DDR4 (DDT domain-containing protein DDR4), Arabidopsis thaliana [F4IDY7]

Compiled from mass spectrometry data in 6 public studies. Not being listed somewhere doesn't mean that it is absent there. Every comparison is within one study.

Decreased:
  whole seedlings of Arabidopsis thaliana Col-0 grown 3 days in the dark | 24 h white light vs 0 h (etiolated) | 1.7-fold (n=3)
  Arabidopsis thaliana Col-0 plants | nitrogen starvation vs control with nitrogen | 5.7-fold (n=4)
  Arabidopsis thaliana plants | nitrogen starvation vs control with nitrogen, in atg5 knockout | 2.3-fold (n=4)
  Arabidopsis thaliana plants | nitrogen starvation vs control with nitrogen, in atg7 knockout | 5.1-fold (n=4)
  Arabidopsis thaliana plants | nitrogen starvation vs control with nitrogen, in atg8 nine-gene mutant | 5.3-fold (n=4)

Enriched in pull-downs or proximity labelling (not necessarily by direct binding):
  streptavidin pull-downs from 10-day-old Arabidopsis thaliana seedlings | PININ-TurboID vs TurboID-YFP control | 6-fold (n=3)
  biotin-labelled streptavidin pull-downs from transgenic Arabidopsis thaliana seedlings expressing nuclear TurboID-YFP | histone H2B-TurboID pull-down vs nuclear TurboID-YFP control | 6.2-fold (n=3)
  streptavidin pull-downs from biotin-treated Arabidopsis thaliana seedlings expressing TurboID fusions | RSB-TurboID pull-down vs YFP-TurboID control | 3-fold (n=3)
  GFP-trap pull-downs from nuclei of Arabidopsis thaliana shoot tissue | CHR4 pull-down vs YFP alone | 5.4-fold (n=3)